HlyD family secretion protein (PP_5175), Pseudomonas putida

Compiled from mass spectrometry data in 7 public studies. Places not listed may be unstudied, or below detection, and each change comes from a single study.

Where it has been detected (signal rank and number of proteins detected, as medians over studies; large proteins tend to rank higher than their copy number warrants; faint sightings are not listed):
  cultured cells | no. 1300 of 2100 (5 studies, 730 to 1400)

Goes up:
  Pseudomonas putida KT2440 wild-type strain cultures; acetate vs glucose as carbon source: 8.7-fold (n=3)
  Pseudomonas putida KT2440 engineered strain 2595; 24 h vs 8 h in deepwell plates: 1.9-fold (n=3)

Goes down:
  engineered Pseudomonas putida KT2440 strain grown in M9 minimal medium; L-malate added to D-alanine vs D-alanine alone: 7.1-fold (n=3)